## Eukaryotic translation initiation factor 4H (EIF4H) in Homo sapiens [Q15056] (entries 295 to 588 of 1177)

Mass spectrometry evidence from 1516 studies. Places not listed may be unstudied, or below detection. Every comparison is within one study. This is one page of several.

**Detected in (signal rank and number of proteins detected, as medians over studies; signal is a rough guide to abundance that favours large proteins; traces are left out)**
- luminal progenitor cells | #590 of 5800 (1 study)
- PSN1 cells | #720 of 8900 (1 study)
- esophageal epithelium | #380 of 2500 (1 study)
- HUVEC-CS cells | #590 of 5900 (1 study)
- ventricular zone | #390 of 2600 (1 study)
- Hs 766T cells | #380 of 2400 (2 studies, 250 to 510)
- HPB-ALL cells | #440 of 3200 (1 study)
- tumor interstitial fluid | #290 of 1400 (2 studies, 230 to 340)
- MM.1S cells | #570 of 5400 (7 studies, 180 to 1300)
- conventional CD4+ T cells | #420 of 3000 (1 study)
- HSB-2 cells | #450 of 3300 (1 study)
- LS180 cells | #820 of 11000 (1 study)
- HPAF-II cells | #410 of 2700 (3 studies, 130 to 430)
- Huh7 cells | #640 of 6500 (14 studies, middle half 310 to 1200)
- NLF cells | #470 of 3600 (1 study)
- MCF10A cells | #460 of 3400 (11 studies, middle half 410 to 590)
- mammary epithelial and breast cancer cell lines | #520 of 4300 (1 study)
- T-ALL cells | #550 of 4800 (2 studies, 250 to 860)
- dermal interstitial fluid | #290 of 1300 (1 study)
- TT cells | #720 of 8100 (1 study)
- SK-N-SH cells | #460 of 3300 (1 study)
- KCNR cells | #750 of 8700 (1 study)
- COR-L24 cells | #740 of 8500 (1 study)
- NP/inner annulus fibrosus | #260 of 990 (1 study)
- RKO cells | #590 of 5200 (9 studies, middle half 480 to 650)
- SaOS-2 cells | #680 of 7000 (1 study)
- embryonic stem cells | #680 of 7100 (6 studies, 330 to 1600)
- HPDE cells | #410 of 2500 (1 study)
- HFF-1 cells (Homo sapiens with Human betaherpesvirus 5) | #580 of 5100 (1 study)
- LOUCY cells | #490 of 3600 (1 study)
- CD3+ T cells | #450 of 3100 (1 study)
- pancreatic tumor | #580 of 5100 (4 studies, 520 to 1400)
- CFPAC-1 cells | #380 of 2200 (2 studies, 320 to 440)
- SK-N-BE(2) cells (Homo sapiens with Human alphaherpesvirus 3) | #620 of 5600 (1 study)
- activated CD4+ T cells | #480 of 3400 (1 study)
- P12-ICHIKAWA cells | #480 of 3300 (1 study)
- neurons | #620 of 5800 (1 study)
- T cells | #500 of 3700 (7 studies, 440 to 770)
- liver sinusoidal endothelial cells | #680 of 6800 (1 study)
- HepG2 cells | #640 of 6000 (20 studies, middle half 480 to 1000)
- gingiva | #320 of 1400 (1 study)
- U2OS cells | #590 of 5000 (19 studies, middle half 430 to 970)
- myoblasts | #430 of 2700 (2 studies, 430 to 440)
- A549 cells (Homo sapiens with Influenza A virus) | #700 of 7100 (4 studies, 320 to 1400)
- BT-549 cells | #650 of 5900 (4 studies, 480 to 980)
- oral squamous cell carcinoma tissue | #350 of 1700 (1 study)
- brain microvascular endothelial cells | #590 of 4900 (5 studies, 270 to 730)
- bone marrow | #520 of 3800 (2 studies, 480 to 570)
- PEER cells | #490 of 3400 (1 study)
- glioblastoma tumor | #470 of 3100 (1 study)
- telencephalic organoids | #650 of 5900 (1 study)
- neuroblastoma cells | #340 of 1600 (3 studies, 290 to 510)
- CHLA-266 cells | #450 of 2700 (1 study)
- HAP1 cells | #720 of 7000 (12 studies, middle half 480 to 960)
- LNCaP cells | #600 of 5000 (8 studies, middle half 550 to 750)
- MOLT-16 cells | #500 of 3400 (1 study)
- HPAC cells | #400 of 2200 (2 studies, 390 to 410)
- KGN cells | #550 of 4100 (3 studies, 540 to 960)
- coronary artery endothelial cells | #540 of 3900 (4 studies, 220 to 1200)
- SW480 and SW620 cells | #520 of 3700 (1 study)
- MAST109 cells | #800 of 8700 (1 study)
- A549 cells | #680 of 6200 (32 studies, middle half 420 to 1000)
- iPSC-derived endothelial cells | #710 of 6700 (1 study)
- BT-20 cells | #670 of 6000 (2 studies, 390 to 950)
- air-liquid interface bronchial epithelial cultures (Homo sapiens with Rhinovirus C) | #380 of 1900 (1 study)
- limbal epithelial stem cells | #550 of 4100 (1 study)
- bronchial epithelial cells (Homo sapiens with Severe acute respiratory syndrome-related coronavirus) | #640 of 5400 (1 study)
- skin fibroblasts | #560 of 4100 (9 studies, middle half 380 to 740)
- jejunum | #110 of 160 (1 study)
- A549-ACE2 cells (Homo sapiens with Severe acute respiratory syndrome-related coronavirus) | #660 of 5700 (1 study)
- alveolar type 2 epithelial cells | #450 of 2600 (1 study)
- CD34+ hematopoietic stem/progenitor cells | #740 of 7000 (1 study)
- aortic valve | #540 of 3800 (1 study)
- Panc 10.05 cells | #650 of 5500 (1 study)
- 22Rv1 cells | #630 of 5000 (8 studies, middle half 440 to 810)
- hippocampus | #570 of 4100 (4 studies, 480 to 1500)
- frontal cortex | #540 of 3700 (5 studies, 500 to 1900)
- nasal epithelium ALI culture | #590 of 4300 (1 study)
- 1321N1 cells | #940 of 11000 (1 study)
- A549-ACE2 cells (Homo sapiens with Severe acute respiratory syndrome coronavirus 2) | #680 of 5700 (3 studies, 670 to 750)
- tumor pericytes | #670 of 5600 (1 study)
- intermediate monocytes | #580 of 4100 (1 study)
- A549-ACE2 cells | #680 of 5700 (3 studies, 680 to 760)
- pancreatic ductal adenocarcinoma cells | #340 of 1400 (1 study)
- Hs 578T cells | #690 of 5600 (2 studies, 340 to 1000)
- cerebral organoids | #670 of 5400 (9 studies, middle half 540 to 940)
- patient-derived glioblastoma cells | #590 of 4100 (1 study)
- pancreatic neuroendocrine neoplasm | #770 of 7000 (1 study)
- SK-N-BE(2) cells | #760 of 6600 (2 studies, 610 to 900)
- PL45 cells | #460 of 2500 (1 study)
- osteoblasts | #790 of 7100 (1 study)
- ECRF24 cells | #540 of 3300 (1 study)
- articular chondrocytes | #800 of 7200 (1 study)
- stratum corneum | #560 of 3500 (1 study)
- circulating osteoprogenitor cells | #500 of 2900 (1 study)
- bronchial epithelial cells (Homo sapiens with Severe acute respiratory syndrome coronavirus 2) | #690 of 5400 (1 study)
- RERF-LC-KJ cells | #540 of 3300 (1 study)
- embryoid bodies | #810 of 7200 (1 study)
- iPSC-derived astrocytes (Homo sapiens with JC polyomavirus) | #830 of 7600 (1 study)
- memory T cells | #710 of 5500 (1 study)
- granulosa cells | #610 of 4000 (4 studies, 210 to 1700)
- SD-1 cells | #730 of 5700 (1 study)
- peripheral blood mononuclear cells | #740 of 5900 (5 studies, 540 to 930)
- colorectal adenoma | #700 of 5200 (2 studies, 630 to 770)
- H226 cells | #540 of 3100 (1 study)
- KM12SM cells | #790 of 6700 (1 study)
- differentiated neural progenitor cells | #750 of 5900 (1 study)
- testicular peritubular cells | #490 of 2600 (2 studies, 480 to 510)
- nasal epithelium ALI culture (Homo sapiens with Severe acute respiratory syndrome coronavirus 2) | #640 of 4300 (1 study)
- HEL92.1.7 cells | #750 of 5800 (1 study)
- differentiated neurons | #560 of 3200 (1 study)
- iPSC-derived dopaminergic neurons | #920 of 8800 (1 study)
- differentiated SH-SY5Y cells | #360 of 1300 (1 study)
- metastatic pancreatic ductal adenocarcinoma tumor | #820 of 7000 (1 study)
- kidney organoids | #610 of 3800 (2 studies, 420 to 800)
- bone marrow mesenchymal stromal cells | #680 of 4800 (2 studies, 520 to 850)
- Hs68 cells | #340 of 1200 (1 study)
- KMS-34 cells | #680 of 4700 (1 study)
- Caki-2 cells | #460 of 2100 (2 studies, 450 to 460)
- induced pluripotent stem cells | #850 of 7200 (19 studies, middle half 590 to 1100)
- heart left ventricle | #740 of 5500 (3 studies, 640 to 740)
- monocytes | #540 of 2900 (4 studies, 440 to 1100)
- iPSC-derived neurons | #830 of 6800 (6 studies, 250 to 1200)
- nucleus pulposus | #290 of 830 (1 study)
- 1BR3-hTERT cells | #870 of 7400 (1 study)
- right ventricle myocardium | #520 of 2600 (1 study)
- 451Lu cells | #640 of 4000 (1 study)
- iPS cells | #590 of 3400 (5 studies, 400 to 860)
- astrocytes (Homo sapiens with Severe acute respiratory syndrome coronavirus 2) | #770 of 5600 (1 study)
- HCC38 cells | #320 of 960 (1 study)
- KM12C cells | #850 of 6800 (1 study)
- cardiac fibroblasts | #580 of 3200 (2 studies, 510 to 650)
- MOLM-13 cells | #720 of 4800 (4 studies, 71 to 1100)
- RD cells (Homo sapiens with Enterovirus A71) | #530 of 2600 (1 study)
- buccal epithelial cells | #220 of 440 (1 study)
- H1792 cells | #560 of 2900 (1 study)
- menstrual blood-derived mesenchymal stem cells | #370 of 1300 (1 study)
- NIH:OVCAR-3 cells | #730 of 4900 (1 study)
- SK-HEP-1 cells | #630 of 3600 (1 study)
- HFE cells | #430 of 1700 (1 study)
- kidney tubules | #740 of 5000 (1 study)
- dentate gyrus | #730 of 4900 (1 study)
- colorectal tumor | #670 of 4000 (5 studies, 530 to 800)
- MO3.13 cells | #470 of 2000 (3 studies, 170 to 570)
- frontal lobe | #570 of 3000 (1 study)
- duodenum | #380 of 1300 (2 studies, 380 to 390)
- olfactory neuroepithelial cells | #570 of 2900 (1 study)
- T24 cells | #700 of 4400 (4 studies, 270 to 2900)
- dorsolateral prefrontal cortex | #570 of 2800 (1 study)
- MKN cells | #500 of 2200 (1 study)
- lung tumor | #730 of 4700 (5 studies, 460 to 2500)
- CHME3 cells | #660 of 3800 (1 study)
- prostate | #430 of 1600 (4 studies, 400 to 640)
- bronchial epithelial cells | #650 of 3700 (3 studies, 210 to 800)
- breast tumor | #610 of 3200 (9 studies, middle half 420 to 820)
- mesenchymal stem cells | #740 of 4800 (4 studies, 520 to 1300)
- CD34+ bone marrow cells | #680 of 4100 (1 study)
- iPSC-derived myoblasts | #810 of 5700 (1 study)
- HFE145 cells | #520 of 2400 (1 study)
- bladder cancer cell lines | #760 of 4900 (1 study)
- temporal lobe | #670 of 3800 (1 study)
- B cells | #580 of 2900 (3 studies, 240 to 3100)
- jejunal mucosa | #880 of 6400 (1 study)
- subcutaneous adipose tissue | #660 of 3600 (2 studies, 620 to 700)
- BxPC-3 cells | #630 of 3300 (3 studies, 320 to 640)
- blood serum | #400 of 1300 (1 study)
- 2102Ep cells | #620 of 3200 (1 study)
- bronchoalveolar lavage fluid | #470 of 1800 (3 studies, 460 to 540)
- SU.86.86 cells | #980 of 7900 (1 study)
- bone marrow stromal cells | #580 of 2800 (2 studies, 270 to 900)
- H4 neuroglioma cells | #650 of 3500 (1 study)
- ARPE-19 cells | #900 of 6600 (2 studies, 510 to 1300)
- blastocyst | #840 of 5800 (1 study)
- pericytes | #890 of 6500 (1 study)
- induced regulatory T cells | #650 of 3500 (1 study)
- pancreatic stroma | #500 of 2000 (1 study)
- temporal cortex | #770 of 4800 (2 studies)
- naive T cells | #820 of 5400 (1 study)
- low-grade serous ovarian carcinoma cell lines | #820 of 5500 (1 study)
- CD8+ T cells | #540 of 2400 (4 studies, 250 to 660)
- Caco-2 cells | #750 of 4500 (7 studies, 64 to 1500)
- myotubes | #660 of 3500 (2 studies, 420 to 900)
- BT12 cells | #550 of 2400 (1 study)
- outer annulus fibrosus | #440 of 1500 (1 study)
- SW1463 cells | #1000 of 8600 (1 study)
- cytotrophoblast progenitor cells | #610 of 2900 (1 study)
- chronic lymphocytic leukemia cells | #700 of 3800 (3 studies, 390 to 820)
- THP-1 cells (Homo sapiens with Mycobacterium marinum) | #630 of 3100 (1 study)
- ME-1 cells | #860 of 5800 (1 study)
- astrocytes | #720 of 4000 (3 studies, 500 to 790)
- HK-2 cells | #780 of 4600 (2 studies, 300 to 1300)
- DKFZ-BT40 cells | #860 of 5600 (1 study)
- epidermis | #520 of 2100 (4 studies, 300 to 540)
- skeletal muscle fibers | #540 of 2200 (3 studies, 520 to 770)
- HepAD38 cells | #770 of 4400 (1 study)
- cortical plate | #590 of 2600 (1 study)
- GAMG cells | #970 of 7000 (2 studies, 330 to 1600)
- pancreas | #690 of 3600 (6 studies, 200 to 1500)
- naive B cells | #670 of 3300 (2 studies, 600 to 740)
- meibomian gland carcinoma cells | #720 of 3800 (1 study)
- AGS cells | #850 of 5300 (3 studies, 570 to 1300)
- tonsil | #830 of 5000 (1 study)
- brain | #790 of 4500 (4 studies, 470 to 1100)
- PNT1A cells | #860 of 5300 (1 study)
- ML-2 cells | #900 of 5800 (1 study)
- prostate cancer organoids | #1000 of 7100 (1 study)
- Tig120 fibroblasts | #700 of 3500 (1 study)
- 293T cells | #870 of 5400 (2 studies, 560 to 1200)
- H1944 cells | #610 of 2700 (1 study)
- LM3 cells | #860 of 5300 (1 study)
- amygdala | #490 of 1700 (1 study)
- cardiac organoids | #870 of 5200 (2 studies, 620 to 1100)
- hepatocyte-like cells | #690 of 3300 (1 study)
- intestinal organoid monolayers (Homo sapiens with microbial community) | #960 of 6300 (1 study)
- A549-hACE2 cells (Homo sapiens with Severe acute respiratory syndrome coronavirus 2) | #990 of 6700 (1 study)
- WM-266-4 cells | #600 of 2500 (1 study)
- KBM-7 cells | #1000 of 7500 (1 study)
- glomeruli | #750 of 3800 (2 studies, 430 to 1100)
- acute myeloid leukemia cells | #790 of 4300 (1 study)
- urothelial cells | #1100 of 7500 (1 study)
- KYSE-270 cells | #1100 of 8300 (1 study)
- coronary artery smooth muscle cells | #730 of 3600 (2 studies, 670 to 800)
- RC-K8 cells | #1100 of 7800 (1 study)
- A549-hACE2 cells | #1000 of 6700 (1 study)
- breast cell lines | #590 of 2300 (1 study)
- endometrial stromal cells | #440 of 1300 (1 study)
- Ewing sarcoma xenograft tumors (Homo sapiens with Mus musculus) | #920 of 5600 (1 study)
- femoral artery | #750 of 3600 (1 study)
- BEAS-2B cells | #620 of 2500 (3 studies, 460 to 700)
- Expi293F cells | #720 of 3400 (1 study)
- premotor cortex | #750 of 3700 (1 study)
- A549 cells (Homo sapiens with Severe acute respiratory syndrome coronavirus 2) | #790 of 4100 (4 studies, 500 to 900)
- pancreatic duct-like organoids | #890 of 5200 (2 studies, 750 to 1000)
- fibroblasts (Homo sapiens with Murine respirovirus) | #1100 of 7300 (1 study)
- MKN45 cells | #620 of 2400 (1 study)
- fibroblasts | #950 of 5700 (6 studies, 360 to 1700)
- cerebral cortex | #850 of 4600 (6 studies, 170 to 1700)
- iPSC-derived neural stem cells (Homo sapiens with Dengue virus) | #480 of 1500 (1 study)
- iPSC-derived neural stem cells | #490 of 1500 (1 study)
- hippocampal graft (Homo sapiens with Mus musculus) | #1100 of 7600 (1 study)
- THP-1 macrophages | #710 of 3200 (11 studies, middle half 640 to 920)
- neural stem cell spheroids | #650 of 2600 (1 study)
- urothelial cells (Homo sapiens with BK polyomavirus) | #1100 of 7500 (1 study)
- HEK293T cells (Homo sapiens with Human immunodeficiency virus 1) | #380 of 890 (1 study)
- renal proximal tubular epithelial cells | #1100 of 7500 (1 study)
- AML blasts | #910 of 5000 (1 study)
- Calu-3 cells (Homo sapiens with Severe acute respiratory syndrome coronavirus 2) | #1100 of 7400 (4 studies, 340 to 2300)
- MDA-MB-468 cells | #960 of 5600 (5 studies, 610 to 2800)
- pluripotent stem cell-derived neurons | #820 of 4100 (1 study)
- substantia nigra | #900 of 4800 (3 studies, 760 to 2200)
- primary hepatocytes | #900 of 4900 (3 studies, 750 to 930)
- RT-112 cells | #650 of 2600 (2 studies, 170 to 1100)
- medial ganglionic eminence | #360 of 760 (1 study)
- iPSC-derived macrophages | #870 of 4500 (4 studies, 340 to 900)
- decidua | #570 of 1900 (1 study)
- renal proximal tubular epithelial cells (Homo sapiens with BK polyomavirus) | #1100 of 7500 (1 study)
- HCC827 cells | #880 of 4500 (2 studies, 580 to 1200)
- prostate tumor xenograft | #510 of 1500 (1 study)
- HaCaT cells | #630 of 2300 (10 studies, middle half 430 to 1000)
- Huh1 cells | #1000 of 5900 (2 studies, 410 to 1600)
- vertebra | #1000 of 5700 (1 study)
- HFFF2 cells | #1100 of 6700 (1 study)
- HFF-1 cells (Homo sapiens with Monkeypox virus) | #730 of 3000 (1 study)
- Caco-2 cells (Homo sapiens with Severe acute respiratory syndrome coronavirus 2) | #950 of 5100 (4 studies, 720 to 1400)
- cartilage chondrocytes | #740 of 3100 (1 study)
- umbilical cord blood | #620 of 2200 (1 study)
- thrombus | #640 of 2300 (1 study)
- iPSC-derived cardiomyocytes | #910 of 4600 (8 studies, middle half 600 to 1000)
- glomerulus | #580 of 1900 (3 studies, 530 to 730)
- SK-N-SH cells (Homo sapiens with Severe acute respiratory syndrome coronavirus 2) | #910 of 4600 (1 study)
- ovarian carcinoma | #900 of 4400 (1 study)
- lung | #750 of 3100 (7 studies, 460 to 1300)
- Burkitt lymphoma tumor | #950 of 4900 (1 study)
- HFFF2 cells (Homo sapiens with Human betaherpesvirus 5) | #1100 of 6800 (1 study)
- bone marrow reticulocytes | #570 of 1700 (1 study)
- bone marrow plasma cells | #970 of 4900 (2 studies, 930 to 1000)
- metastatic tumor | #630 of 2100 (1 study)
- astrocytes (Homo sapiens with Human immunodeficiency virus 1 with Severe acute respiratory syndrome coronavirus 2) | #1000 of 5600 (1 study)
- LN-229 cells | #610 of 2000 (2 studies, 520 to 700)
- T2 cells | #950 of 4700 (1 study)
- lateral ganglionic eminence | #380 of 770 (1 study)
- intestine | #670 of 2400 (2 studies, 430 to 920)
- stem cell-derived cerebral organoids | #1000 of 5600 (1 study)
- left ventricle myocardium | #730 of 2700 (2 studies, 620 to 840)
- brown adipocytes | #770 of 3100 (1 study)
- peripheral blood AML blasts | #1000 of 5500 (1 study)
- sensorimotor cortex | #800 of 3200 (1 study)
- MRC-5 cells | #830 of 3500 (3 studies, 430 to 1200)
- A549 cells (Homo sapiens with Human adenovirus C serotype 5) | #1100 of 5600 (1 study)
- hTERT-BJ-5ta fibroblasts | #680 of 2300 (1 study)
- trophoblast stem cells | #1000 of 5200 (2 studies, 500 to 1500)
- NBL-S cells | #880 of 3900 (1 study)
- choroid plexus organoids | #1100 of 6300 (1 study)
- bone marrow mesenchymal stem cells | #900 of 4000 (3 studies, 60 to 1400)